Evolved versus ancestral Desulfovibrio vulgaris and Methanococcus maripaludis cocultures (HR2 line, sample 1000) (rows 1–251 of 1259)

Desulfovibrio vulgaris passes hydrogen or formate to the methanogen Methanococcus maripaludis in a syntrophic partnership. A coculture line designated HR2, propagated from an ancestral coculture, was sampled at a point labelled 1000 and compared with the ancestor. Both partners' proteins are measured together in whole-cell lysates, so a change can reflect regulation, mutation or a shift in how many cells of each species the culture holds.

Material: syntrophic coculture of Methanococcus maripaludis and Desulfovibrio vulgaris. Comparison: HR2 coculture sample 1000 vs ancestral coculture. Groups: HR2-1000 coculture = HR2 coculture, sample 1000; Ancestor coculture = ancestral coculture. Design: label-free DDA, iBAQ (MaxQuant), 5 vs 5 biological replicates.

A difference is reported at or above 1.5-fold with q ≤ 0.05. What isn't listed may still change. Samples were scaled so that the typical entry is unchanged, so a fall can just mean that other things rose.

Of 3040 proteins compared, 599 were higher and 660 lower in “HR2-1000 coculture” than in “Ancestor coculture”.

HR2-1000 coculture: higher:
* Heavy metal translocating P-type ATPase (DVU_2800) from Nitratidesulfovibrio vulgaris [220x, 5/5 agree]
* Uncharacterized protein (DVU_0410) from Nitratidesulfovibrio vulgaris [170x, 5/5 agree]
* Methyl-accepting chemotaxis protein (DVU_1884) from Nitratidesulfovibrio vulgaris [170x, 5/5 agree]
* Phosphate-binding protein (DVU_2667) from Nitratidesulfovibrio vulgaris [120x, 5/5 agree]
* Isethionate sulfite-lyase activating enzyme (iseH) from Nitratidesulfovibrio vulgaris [120x, 5/5 agree]
* Flagellin (DVU_1441) from Nitratidesulfovibrio vulgaris [93x, 5/5 agree]
* Flagellin (DVU_2444) from Nitratidesulfovibrio vulgaris [92x, 5/5 agree]
* Sulfite reductase, dissimilatory-type subunit gamma (dsvC) from Nitratidesulfovibrio vulgaris [79x, 5/5 agree]
* Flagellin (DVU_2082) from Nitratidesulfovibrio vulgaris [50x, 5/5 agree]
* Phosphate-binding protein (pstS) from Nitratidesulfovibrio vulgaris [40x, 5/5 agree]
* F420-dependent formate dehydrogenase 2 subunit alpha (fdhA2) from Methanococcus maripaludis [37x, 5/5 agree]
* EAL domain/GGDEF domain protein (DVU_1959) from Nitratidesulfovibrio vulgaris [35x, 5/5 agree]
* Uncharacterized protein (DVU_1621) from Nitratidesulfovibrio vulgaris [32x, 5/5 agree]
* Iron-sulfur flavoprotein-related (MMP0500) from Methanococcus maripaludis [30x, 5/5 agree]
* Radical SAM domain protein (DVU_3004) from Nitratidesulfovibrio vulgaris [28x, 5/5 agree]
* UPF0597 protein DVU_0440 (DVU_0440) from Nitratidesulfovibrio vulgaris [28x, 5/5 agree]
* Uncharacterized protein (MMP0182) from Methanococcus maripaludis [25x, 5/5 agree]
* Formate acetyltransferase, putative (DVU_2272) from Nitratidesulfovibrio vulgaris [22x, 5/5 agree]
* Flagellar synthesis regulator FleN, putative (DVU_1863) from Nitratidesulfovibrio vulgaris [22x, 5/5 agree]
* Sensory box/GGDEF domain/EAL domain protein (DVU_3064) from Nitratidesulfovibrio vulgaris [19x, 5/5 agree]
* Membrane protein (MMP0792) from Methanococcus maripaludis [19x, 5/5 agree]
* Anti-sigma-28 factor (flgM) from Nitratidesulfovibrio vulgaris [18x, 5/5 agree]
* Methyl-accepting chemotaxis protein (DVU_1962) from Nitratidesulfovibrio vulgaris [18x, 5/5 agree]
* Iron ABC transporter ATPase subunit (MMP1183) from Methanococcus maripaludis [17x, 5/5 agree]
* Flavodoxin (DVU_2680) from Nitratidesulfovibrio vulgaris [17x, 5/5 agree]
* Porin (DVU_0273) from Nitratidesulfovibrio vulgaris [15x, 5/5 agree]
* Phosphate-specific transport system accessory protein PhoU (phoU) from Nitratidesulfovibrio vulgaris [14x, 5/5 agree]
* Conserved hypothetical archaeal protein (MMP1243) from Methanococcus maripaludis [13x, 5/5 agree]
* Phosphate import ATP-binding protein PstB (pstB) from Nitratidesulfovibrio vulgaris [13x, 5/5 agree]
* Conserved domain protein (DVU_1073) from Nitratidesulfovibrio vulgaris [13x, 5/5 agree]
* Formylmethanofuran dehydrogenase, subunit A (fmdA) from Methanococcus maripaludis [12x, 5/5 agree]
* Radical SAM domain protein (DVU_3003) from Nitratidesulfovibrio vulgaris [12x, 5/5 agree]
* ABC transporter ATPase subunit (MMP0272) from Methanococcus maripaludis [12x, 5/5 agree]
* Peptidase, M16 family, putative (DVU_2379) from Nitratidesulfovibrio vulgaris [12x, 5/5 agree]
* NeuB family protein (DVU_3008) from Nitratidesulfovibrio vulgaris [12x, 5/5 agree]
* Histidine kinase (DVU_0013) from Nitratidesulfovibrio vulgaris [12x, 5/5 agree]
* GGDEF domain protein (DVU_1805) from Nitratidesulfovibrio vulgaris [11x, 5/5 agree]
* Aminotransferase, DegT/DnrJ/EryC1/StrS family (DVU_3005) from Nitratidesulfovibrio vulgaris [11x, 5/5 agree]
* Radical SAM domain protein (DVU_3009) from Nitratidesulfovibrio vulgaris [11x, 5/5 agree]
* Phosphoglucomutase/phosphomannomutase (manB) from Methanococcus maripaludis [11x, 5/5 agree]
* Flagellar assembly factor FliW (fliW) from Nitratidesulfovibrio vulgaris [11x, 5/5 agree]
* PRC domain-containing protein (MMP0916) from Methanococcus maripaludis [11x, 5/5 agree]
* Flagellar motor switch protein FliG (fliG) from Nitratidesulfovibrio vulgaris [10x, 5/5 agree]
* Rhodanese-like domain protein (DVU_2752) from Nitratidesulfovibrio vulgaris [10x, 5/5 agree]
* UPF0033 domain-containing protein (DVU_1670) from Nitratidesulfovibrio vulgaris [9.9x, 5/5 agree]
* UDP-3-O-acyl-N-acetylglucosamine deacetylase (lpxC) from Nitratidesulfovibrio vulgaris [9.8x, 5/5 agree]
* Aminotransferase, DegT/DnrJ/EryC1/StrS family (DVU_3010) from Nitratidesulfovibrio vulgaris [9.6x, 5/5 agree]
* Chemotaxis protein methyltransferase (cheR-1) from Nitratidesulfovibrio vulgaris [9.2x, 5/5 agree]
* ABC transporter, periplasmic substrate-binding protein (DVU_0745) from Nitratidesulfovibrio vulgaris [8.9x, 5/5 agree]
* Histidine kinase (DVU_3335) from Nitratidesulfovibrio vulgaris [8.8x, 5/5 agree]
* Polysaccharide biosynthesis protein/methyltransferase, putative (DVU_3006) from Nitratidesulfovibrio vulgaris [8.6x, 5/5 agree]
* WbqC-like family protein (DVU_3011) from Nitratidesulfovibrio vulgaris [8.5x, 5/5 agree]
* Nicotinate-nucleotide pyrophosphorylase [carboxylating] (modD) from Methanococcus maripaludis [8.5x, 5/5 agree]
* Glycosyl transferase, group 2 family protein (DVU_2992) from Nitratidesulfovibrio vulgaris [8.4x, 5/5 agree]
* ABC transporter, periplasmic substrate-binding protein, putative (DVU_0978) from Nitratidesulfovibrio vulgaris [8.2x, 5/5 agree]
* Hemolysin-related protein (DVU_0171) from Nitratidesulfovibrio vulgaris [8x, 4/4 agree]
* C4-type zinc finger protein, DksA/TraR family (DVU_0039) from Nitratidesulfovibrio vulgaris [8x, 5/5 agree]
* Methyltranfer_dom domain-containing protein (MMP1085) from Methanococcus maripaludis [8x, 5/5 agree]
* Molybdenum containing formylmethanofuran dehydrogenase, subunit B (fmdB) from Methanococcus maripaludis [7.8x, 5/5 agree]
* phosphate regulon transcriptional regulator PhoB (Q72D47) from Nitratidesulfovibrio vulgaris [7.8x, 5/5 agree]
* Transcriptional regulator, MarR family (DVU_2799) from Nitratidesulfovibrio vulgaris [7.6x, 5/5 agree]
* Uncharacterized protein (MMP0760) from Methanococcus maripaludis [7.5x, 5/5 agree]
* Heavy metal translocating P-type ATPase (DVU_3332) from Nitratidesulfovibrio vulgaris [7.2x, 5/5 agree]
* 1-aminocyclopropane-1-carboxylate deaminase (DVU_2646) from Nitratidesulfovibrio vulgaris [7.2x, 5/5 agree]
* Methyl-accepting chemotaxis protein, putative (DVU_3035) from Nitratidesulfovibrio vulgaris [7x, 5/5 agree]
* Uncharacterized protein (DVU_2998) from Nitratidesulfovibrio vulgaris [6.9x, 5/5 agree]
* Conserved domain protein (DVU_3002) from Nitratidesulfovibrio vulgaris [6.9x, 5/5 agree]
* Arginine N-succinyltransferase, beta subunit, putative (DVU_1592) from Nitratidesulfovibrio vulgaris [6.9x, 5/5 agree]
* Conserved domain protein (DVU_3001) from Nitratidesulfovibrio vulgaris [6.4x, 5/5 agree]
* Epoxyqueuosine reductase QueG (MMP0438) from Methanococcus maripaludis [6.3x, 4/4 agree]
* ABC transporter, periplasmic substrate-binding protein (DVU_2384) from Nitratidesulfovibrio vulgaris [6.3x, 5/5 agree]
* ABC transporter, ATP-binding protein (DVU_3161) from Nitratidesulfovibrio vulgaris [6.2x, 5/5 agree]
* CutA1 divalent ion tolerance protein Related Protein (MMP1163) from Methanococcus maripaludis [6.2x, 5/5 agree]
* GGDEF domain protein (DVU_1862) from Nitratidesulfovibrio vulgaris [6.2x, 5/5 agree]
* Translational regulator CsrA (csrA) from Nitratidesulfovibrio vulgaris [6.1x, 5/5 agree]
* SAM (And some other nucleotide) binding motif:Generic methyltransferase (MMP1179) from Methanococcus maripaludis [6x, 5/5 agree]
* Phosphoglycerate kinase (pgk) from Methanococcus maripaludis [5.8x, 5/5 agree]
* Conserved domain protein (DVU_3165) from Nitratidesulfovibrio vulgaris [5.7x, 5/5 agree]
* Aminopeptidase domain protein (DVU_1387) from Nitratidesulfovibrio vulgaris [5.6x, 5/5 agree]
* Uncharacterized protein (DVU_1251) from Nitratidesulfovibrio vulgaris [5.5x, 5/5 agree]
* TIGR00266 family protein (MMP0623) from Methanococcus maripaludis [5.5x, 5/5 agree]
* Large ribosomal subunit protein eL37 (rpl37e) from Methanococcus maripaludis [5.5x, 2/2 agree]

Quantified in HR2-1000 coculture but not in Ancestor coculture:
* Flagellar hook protein FlgE (flgE) from Nitratidesulfovibrio vulgaris [5/5 replicates]
* Beta_helix domain-containing protein (MMP0998) from Methanococcus maripaludis [5/5 replicates]
* Flagellar hook-associated protein 1 (DVU_0519) from Nitratidesulfovibrio vulgaris [5/5 replicates]
* Flagellin FlaG, putative (DVU_1442) from Nitratidesulfovibrio vulgaris [5/5 replicates]
* Bifunctional ligase/repressor BirA (birA) from Nitratidesulfovibrio vulgaris [5/5 replicates]
* Probable membrane transporter protein (DVU_2958) from Nitratidesulfovibrio vulgaris [5/5 replicates]
* Flagellar hook protein FlgE (DVU_0307) from Nitratidesulfovibrio vulgaris [5/5 replicates]
* Flagellar basal-body rod protein FlgG (flgG) from Nitratidesulfovibrio vulgaris [5/5 replicates]
* Chemotaxis protein CheW (cheW-3) from Nitratidesulfovibrio vulgaris [5/5 replicates]
* Uncharacterized protein (DVU_1854) from Nitratidesulfovibrio vulgaris [5/5 replicates]
* Phosphate transport system permease protein PstA (DVU_2479) from Nitratidesulfovibrio vulgaris [5/5 replicates]
* Glycosyl transferase, family 2 (MMP0359) from Methanococcus maripaludis [5/5 replicates]
* Conserved domain protein (DVU_3073) from Nitratidesulfovibrio vulgaris [5/5 replicates]
* LUD_dom domain-containing protein (MMP0425) from Methanococcus maripaludis [5/5 replicates]
* Phosphate transport system permease protein (pstC) from Nitratidesulfovibrio vulgaris [5/5 replicates]
* Biotin--protein ligase (birA) from Methanococcus maripaludis [5/5 replicates]
* HesB-like domain (DVU_0359) from Nitratidesulfovibrio vulgaris [5/5 replicates]
* Phosphoribosylglycinamide formyltransferase (purN) from Nitratidesulfovibrio vulgaris [5/5 replicates]
* Lipoprotein, putative (DVU_1339) from Nitratidesulfovibrio vulgaris [5/5 replicates]
* Protein DVU_0532 (DVU_0532) from Nitratidesulfovibrio vulgaris [5/5 replicates]
* Lactamase_B domain-containing protein (MMP0118) from Methanococcus maripaludis [5/5 replicates]
* Uncharacterized protein (MMP0948) from Methanococcus maripaludis [5/5 replicates]
* FlgN family protein (DVU_0518) from Nitratidesulfovibrio vulgaris [5/5 replicates]
* DNA repair protein, HhH-GPD family (DVU_2338) from Nitratidesulfovibrio vulgaris [4/5 replicates]
* ABC transporter, ATP-binding protein (DVU_2380) from Nitratidesulfovibrio vulgaris [5/5 replicates]
* Glycosyl transferase, group 2 family protein (DVU_2994) from Nitratidesulfovibrio vulgaris [5/5 replicates]
* Related to iron-sulfur flavoprotein of Methanosarcina thermophila (MMP0911) from Methanococcus maripaludis [4/5 replicates]
* GAF domain/sensory box/EAL domain protein (DVU_3068) from Nitratidesulfovibrio vulgaris [5/5 replicates]
* Molybdenum ABC transporter, periplasmic molybdenum-binding protein (modA) from Nitratidesulfovibrio vulgaris [5/5 replicates]
* Acetyltransferase related protein (MMP0892) from Methanococcus maripaludis [4/5 replicates]
* Basal-body rod modification protein FlgD (flgD) from Nitratidesulfovibrio vulgaris [5/5 replicates]
* Uncharacterized protein (DVU_0226) from Nitratidesulfovibrio vulgaris [5/5 replicates]
* Isoleucyl-tRNA synthetase related (MMP0377) from Methanococcus maripaludis [4/5 replicates]
* Substrate-binding protein, putative (DVU_0738) from Nitratidesulfovibrio vulgaris [4/5 replicates]
* Flagellar basal-body rod protein, putative (DVU_2893) from Nitratidesulfovibrio vulgaris [5/5 replicates]
* 2-amino-4-hydroxy-6-hydroxymethyldihydropteridine pyrophosphokinase (folK) from Nitratidesulfovibrio vulgaris [5/5 replicates]
* UTP--glucose-1-phosphate uridylyltransferase, putative (DVU_2322) from Nitratidesulfovibrio vulgaris [4/5 replicates]
* N-(5-phosphoribosyl)anthranilate isomerase (trpF-2) from Nitratidesulfovibrio vulgaris [5/5 replicates]
* Uncharacterized protein (MMP1193) from Methanococcus maripaludis [5/5 replicates]
* AAA_15 domain-containing protein (MMP0332) from Methanococcus maripaludis [4/5 replicates]
* Radical SAM core domain-containing protein (MMP1086) from Methanococcus maripaludis [5/5 replicates]
* Precorrin-8X methylmutase CbiC/CobH (cbiC) from Methanococcus maripaludis [4/5 replicates]
* Possible methyltransferase related protein (MMP1717) from Methanococcus maripaludis [4/5 replicates]
* Methyl-accepting chemotaxis protein (DVU_0183) from Nitratidesulfovibrio vulgaris [4/5 replicates]

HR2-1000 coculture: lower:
* Adenylyl-sulphate reductase, alpha subunit (aprA) from Nitratidesulfovibrio vulgaris [8300x, 5/5 agree]
* Catalase (katA) from Nitratidesulfovibrio vulgaris [300x, 5/5 agree]
* Sulfotransferase family protein (DVUA0074) from Nitratidesulfovibrio vulgaris [92x, 2/2 agree]
* Uncharacterized protein (DVUA0108) from Nitratidesulfovibrio vulgaris [75x, 2/2 agree]
* Uncharacterized protein (DVU_0133) from Nitratidesulfovibrio vulgaris [59x, 5/5 agree]
* Hemolysin-type calcium-binding repeat/calx-beta domain protein (DVU_1545) from Nitratidesulfovibrio vulgaris [50x, 5/5 agree]
* CRISPR-associated protein, TM1801 family (DVUA0132) from Nitratidesulfovibrio vulgaris [49x, 5/5 agree]
* Polyferredoxin (MMP0104) from Methanococcus maripaludis [45x, 4/4 agree]
* Uncharacterized protein (DVU_2747) from Nitratidesulfovibrio vulgaris [44x, 5/5 agree]
* Sulfate adenylyltransferase (sat) from Nitratidesulfovibrio vulgaris [37x, 5/5 agree]
* Probable membrane transporter protein (DVU_0132) from Nitratidesulfovibrio vulgaris [33x, 5/5 agree]
* Adenylylsulphate reductase, beta subunit (aprB) from Nitratidesulfovibrio vulgaris [30x, 5/5 agree]
* Heterodisulfide reductase, transmembrane subunit, putative (DVU_0850) from Nitratidesulfovibrio vulgaris [28x, 5/5 agree]
* Methyl-accepting chemotaxis protein (DVU_0645) from Nitratidesulfovibrio vulgaris [23x, 5/5 agree]
* Magnesium transporter MgtE, putative (DVUA0006) from Nitratidesulfovibrio vulgaris [22x, 2/2 agree]
* asparagine synthase (glutamine-hydrolyzing), putative (plasmid) (Q72WL6) from Nitratidesulfovibrio vulgaris [22x, 3/3 agree]
* Prepilin-type N-terminal cleavage/methylation domain-containing protein (DVU_1266) from Nitratidesulfovibrio vulgaris [20x, 4/4 agree]
* Uncharacterized protein (DVU_0851) from Nitratidesulfovibrio vulgaris [18x, 5/5 agree]
* Methyl-accepting chemotaxis protein (DVU_0094) from Nitratidesulfovibrio vulgaris [18x, 5/5 agree]
* HSDR_N_2 domain-containing protein (DVU_2837) from Nitratidesulfovibrio vulgaris [18x, 5/5 agree]
* Cytoplasmic protein (DVU_2026) from Nitratidesulfovibrio vulgaris [18x, 5/5 agree]
* Phosphoadenosine phosphosulfate reductase (MMP1681) from Methanococcus maripaludis [18x, 5/5 agree]
* Methyltransferase related protein (MMP1307) from Methanococcus maripaludis [18x, 5/5 agree]
* Heterodisulfide reductase, putative (DVU_0848) from Nitratidesulfovibrio vulgaris [16x, 5/5 agree]
* Heterodisulfide reductase, iron-sulfur-binding subunit, putative (DVU_0849) from Nitratidesulfovibrio vulgaris [16x, 5/5 agree]
* Shedu protein SduA C-terminal domain-containing protein (MMP0754) from Methanococcus maripaludis [15x, 5/5 agree]
* Transcription elongation factor IIS/RNA polymerase subunit homolog (rpm) from Methanococcus maripaludis [14x, 5/5 agree]
* Uncharacterized protein (DVU_2833) from Nitratidesulfovibrio vulgaris [13x, 4/4 agree]
* Conserved domain protein (DVUA0145) from Nitratidesulfovibrio vulgaris [13x, 5/5 agree]
* Sigma-54 dependent transcriptional regulator (DVUA0100) from Nitratidesulfovibrio vulgaris [13x, 5/5 agree]
* Conserved hypothetical archeal protein (MMP1704) from Methanococcus maripaludis [12x, 5/5 agree]
* YcfA family protein (DVU_1491) from Nitratidesulfovibrio vulgaris [12x, 5/5 agree]
* Energy conserving hydrogenase B large subunit (ehbN) from Methanococcus maripaludis [12x, 5/5 agree]
* Trk system potassium uptake protein A (trkA) from Methanococcus maripaludis [12x, 5/5 agree]
* Uncharacterized protein (MMP0668) from Methanococcus maripaludis [12x, 5/5 agree]
* Capsular polysaccharide transport protein (DVUA0038) from Nitratidesulfovibrio vulgaris [10x, 4/4 agree]
* Ferredoxin (MMP1603) from Methanococcus maripaludis [9.8x, 3/3 agree]
* Phosphoribosylaminoimidazole carboxylase related protein (MMP0809) from Methanococcus maripaludis [9.5x, 5/5 agree]
* Uncharacterized protein (MMP0765) from Methanococcus maripaludis [9.2x, 5/5 agree]
* DnaK suppressor protein, putative (DVU_0878) from Nitratidesulfovibrio vulgaris [9x, 2/2 agree]
* Uracil phosphoribosyltransferase (upp) from Nitratidesulfovibrio vulgaris [9x, 5/5 agree]
* Conserved hypothetical archaeal protein (MMP1720) from Methanococcus maripaludis [8.8x, 5/5 agree]
* Solute-binding protein/glutamate receptor:ATP/GTP-binding site motif A (P-loop):GTP-binding protein, HSR1-related:GTP-binding (MMP1334) from Methanococcus maripaludis [8.7x, 3/3 agree]
* Aminotransferase (Subgroup I) (MMP0096) from Methanococcus maripaludis [8.5x, 5/5 agree]
* Ribonuclease P protein component 3 (rnp3) from Methanococcus maripaludis [8.5x, 3/3 agree]
* DNA-binding response regulator, LuxR family (DVU_2577) from Nitratidesulfovibrio vulgaris [7.6x, 5/5 agree]
* DUF3880 domain-containing protein (DVU_2261) from Nitratidesulfovibrio vulgaris [7.4x, 5/5 agree]
* LL-diaminopimelate aminotransferase (dapL) from Methanococcus maripaludis [7.3x, 5/5 agree]
* chromosomal replication initiator protein DnaA (Q72G59) from Nitratidesulfovibrio vulgaris [7.3x, 2/2 agree]
* S_layer_C domain-containing protein (MMP1493) from Methanococcus maripaludis [7.2x, 5/5 agree]
* Uncharacterized protein (DVU_1541) from Nitratidesulfovibrio vulgaris [6.9x, 5/5 agree]
* Pyridoxal 5'-phosphate synthase subunit PdxT (pdxT) from Methanococcus maripaludis [6.9x, 5/5 agree]
* flagellar basal body-associated protein, putative (Q726C6) from Nitratidesulfovibrio vulgaris [6.8x, 3/3 agree]
* L-lactate permease (DVU_2451) from Nitratidesulfovibrio vulgaris [6.8x, 2/2 agree]
* Uncharacterized protein (DVU_2105) from Nitratidesulfovibrio vulgaris [6.8x, 5/5 agree]
* N5-carboxyaminoimidazole ribonucleotide mutase (purE) from Methanococcus maripaludis [6.6x, 5/5 agree]
* Histidine kinase (DVU_0540) from Nitratidesulfovibrio vulgaris [6.6x, 3/3 agree]
* DNA polymerase, beta-like region (MMP1230) from Methanococcus maripaludis [6.5x, 5/5 agree]
* Phosphoribosyl-ATP pyrophosphatase (hisE) from Methanococcus maripaludis [6.5x, 5/5 agree]
* Conserved archaeal protein (MMP0083) from Methanococcus maripaludis [6.5x, 5/5 agree]
* Uncharacterized protein (DVU_2440) from Nitratidesulfovibrio vulgaris [6.4x, 5/5 agree]
* Conserved hypothetical archaeal protein (MMP0591) from Methanococcus maripaludis [6.4x, 5/5 agree]
* Indole-3-glycerol phosphate synthase (trpC) from Methanococcus maripaludis [6.4x, 2/2 agree]
* DNA primase DnaG (dnaG) from Methanococcus maripaludis [6.3x, 5/5 agree]
* Carbonic anhydrase (Gamma family Zn(II)-dependent enzymes) (MMP0049) from Methanococcus maripaludis [6.1x, 5/5 agree]
* Precorrin-6x reductase CbiJ/CobK (cbiJ) from Methanococcus maripaludis [6x, 4/4 agree]
* DNA-directed RNA polymerase, subunit K (rpoK) from Methanococcus maripaludis [6x, 5/5 agree]
* Histidine--tRNA ligase (hisS) from Methanococcus maripaludis [6x, 5/5 agree]
* Uncharacterized protein (MMP0884) from Methanococcus maripaludis [6x, 5/5 agree]
* DNA-binding protein HU (hup-4) from Nitratidesulfovibrio vulgaris [5.9x, 5/5 agree]
* Adenylyl-sulfate kinase (cysC) from Nitratidesulfovibrio vulgaris [5.9x, 4/4 agree]
* tRNA uridine(34) acetyltransferase (hat) from Methanococcus maripaludis [5.9x, 4/4 agree]
* 3-isopropylmalate dehydratase large subunit (leuC) from Nitratidesulfovibrio vulgaris [5.8x, 5/5 agree]
* S_layer_C domain-containing protein (MMP0814) from Methanococcus maripaludis [5.8x, 5/5 agree]
* Conserved hypothetical archaeal protein (MMP1025) from Methanococcus maripaludis [5.8x, 5/5 agree]
* Glycosyl transferase, group 1 family protein (DVUA0072) from Nitratidesulfovibrio vulgaris [5.7x, 5/5 agree]
* Probable transaldolase (tal) from Methanococcus maripaludis [5.7x, 5/5 agree]
* Beta-lactamase-like:ATP/GTP-binding site motif A (P-loop) (MMP1381) from Methanococcus maripaludis [5.6x, 5/5 agree]
* HEPN domain-containing protein (MMP0531) from Methanococcus maripaludis [5.6x, 4/4 agree]
* UPF0179 protein MMP1679 (MMP1679) from Methanococcus maripaludis [5.6x, 5/5 agree]
* DUF4352 domain-containing protein (MMP0181) from Methanococcus maripaludis [5.6x, 3/3 agree]
* Ferredoxin (MMP1358) from Methanococcus maripaludis [5.5x, 5/5 agree]

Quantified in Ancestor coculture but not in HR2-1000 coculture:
* Tetratricopeptide repeat protein (DVUA0116) from Nitratidesulfovibrio vulgaris [5/5 replicates]
* Bacterial extracellular solute-binding protein, family 3 (DVU_2615) from Nitratidesulfovibrio vulgaris [4/5 replicates]
* Type III secretion system chaperone, LcrH/SycD family (DVUA0109) from Nitratidesulfovibrio vulgaris [5/5 replicates]
* Acetolactate synthase (ilvB-1) from Nitratidesulfovibrio vulgaris [5/5 replicates]
* HTH cro/C1-type domain-containing protein (DVU_2836) from Nitratidesulfovibrio vulgaris [5/5 replicates]
* Type III secretion system target, YopB family (DVUA0110) from Nitratidesulfovibrio vulgaris [5/5 replicates]
* Membrane protein, putative (DVU_1534) from Nitratidesulfovibrio vulgaris [5/5 replicates]
* Glycosyl transferase, group 1/2 family protein (DVUA0071) from Nitratidesulfovibrio vulgaris [5/5 replicates]
* Uncharacterized protein (DVUA0114) from Nitratidesulfovibrio vulgaris [5/5 replicates]
* Acetolactate synthase (DVU_0361) from Nitratidesulfovibrio vulgaris [5/5 replicates]
* Transcriptional regulator, ArsR family member (MMP0637) from Methanococcus maripaludis [5/5 replicates]
* Radical SAM domain protein (DVUA0097) from Nitratidesulfovibrio vulgaris [5/5 replicates]
* Type 3 secretion system secretin (sctC) from Nitratidesulfovibrio vulgaris [5/5 replicates]
* Putative cobalt transport protein CbiM (cbiM) from Methanococcus maripaludis [5/5 replicates]
* AzlC family protein (DVU_0031) from Nitratidesulfovibrio vulgaris [5/5 replicates]
* DUF434 domain-containing protein (MMP0211) from Methanococcus maripaludis [5/5 replicates]
* Flagella accessory protein E (flaE) from Methanococcus maripaludis [4/5 replicates]
* Thiamine_BP domain-containing protein (DVU_1218) from Nitratidesulfovibrio vulgaris [5/5 replicates]
* Type III secretion protein, YscD family (DVUA0113) from Nitratidesulfovibrio vulgaris [5/5 replicates]
* Anti-sigma factor antagonist (DVUA0123) from Nitratidesulfovibrio vulgaris [5/5 replicates]
* Uncharacterized protein (DVU_0882) from Nitratidesulfovibrio vulgaris [4/5 replicates]
* 4-phosphopantoate--beta-alanine ligase (MMP1306) from Methanococcus maripaludis [5/5 replicates]
* Probable inosine/xanthosine triphosphatase (MMP0390) from Methanococcus maripaludis [4/5 replicates]
* SAM (And some other nucleotide) binding motif:N-6 Adenine-specific DNA methylase (MMP0685) from Methanococcus maripaludis [4/5 replicates]
* High-affinity branched-chain amino acid ABC transporter, ATP-binding protein (livF) from Nitratidesulfovibrio vulgaris [5/5 replicates]
* Conserved hypothetical archaeal protein (MMP1065) from Methanococcus maripaludis [4/5 replicates]
* DNA-binding protein HU, putative (DVUA0004) from Nitratidesulfovibrio vulgaris [4/5 replicates]
* TVP38/TMEM64 family membrane protein (DVU_1036) from Nitratidesulfovibrio vulgaris [4/5 replicates]
* Na+/Pi-cotransporter related protein (MMP0666) from Methanococcus maripaludis [5/5 replicates]
* Antitoxin SocA-like Panacea domain-containing protein (DVU_2839) from Nitratidesulfovibrio vulgaris [5/5 replicates]
* Radical SAM core domain-containing protein (MMP0017) from Methanococcus maripaludis [4/5 replicates]
* Amino acid ABC-type transporter related protein (MMP1225) from Methanococcus maripaludis [4/5 replicates]
* Type III secretion system protein, YscR family (DVUA0122) from Nitratidesulfovibrio vulgaris [5/5 replicates]
* CRISPR-associated protein, CT1134 family (DVUA0130) from Nitratidesulfovibrio vulgaris [5/5 replicates]
* Helix-hairpin-helix motif:DEAD/DEAH box helicase:Helicase, C-terminal:Helix-hairpin-helix DNA-binding, class 1:ERCC4 domain (MMP1395) from Methanococcus maripaludis [5/5 replicates]
* STAS domain protein (DVU_0612) from Nitratidesulfovibrio vulgaris [5/5 replicates]
* Probable molybdenum cofactor guanylyltransferase (mobA) from Methanococcus maripaludis [5/5 replicates]
* Pyruvate ferredoxin/flavodoxin oxidoreductase family protein (DVU_0374) from Nitratidesulfovibrio vulgaris [4/5 replicates]
* ATP_bind_3 domain-containing protein (MMP1353) from Methanococcus maripaludis [4/5 replicates]
* High-affinity branched chain amino acid ABC transporter, ATP-binding protein (livG) from Nitratidesulfovibrio vulgaris [4/5 replicates]
* Adaptin_N domain-containing protein (MMP1665) from Methanococcus maripaludis [4/5 replicates]
* Uncharacterized protein (DVU_2397) from Nitratidesulfovibrio vulgaris [4/5 replicates]
* Glycosyl transferase, group 1/2 family protein (DVUA0081) from Nitratidesulfovibrio vulgaris [4/5 replicates]

Adenylyl-sulfate reductase alpha falls by several thousandfold, together with its beta subunit and sulfate adenylyltransferase, pointing to reduced investment in sulfate respiration by the bacterium. Phosphate uptake components rise or appear: phosphate-binding proteins, PstB, PhoU and the PstA permease. Flagellar proteins and several chemotaxis proteins also increase, while many proteins from the bacterium's DVUA-tagged megaplasmid are lower or not detected.